Title: SM with a 26:0 acyl chain

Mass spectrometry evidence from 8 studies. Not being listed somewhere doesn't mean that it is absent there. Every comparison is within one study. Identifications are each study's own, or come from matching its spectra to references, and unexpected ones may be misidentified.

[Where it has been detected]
- blood plasma (Homo sapiens)  2 studies
- blood serum (Homo sapiens)  1 study
- umbilical cord blood plasma (Homo sapiens)  1 study
- liver (Mus musculus)  1 study
- entorhinal cortex (Mus musculus)  1 study
- primary visual cortex (Mus musculus)  1 study
- blood plasma (Rattus norvegicus)  1 study
- blood serum (Rattus norvegicus)  1 study

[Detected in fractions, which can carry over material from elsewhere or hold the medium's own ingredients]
- endometrial mesenchymal stem cells, culture medium (Homo sapiens)  1 study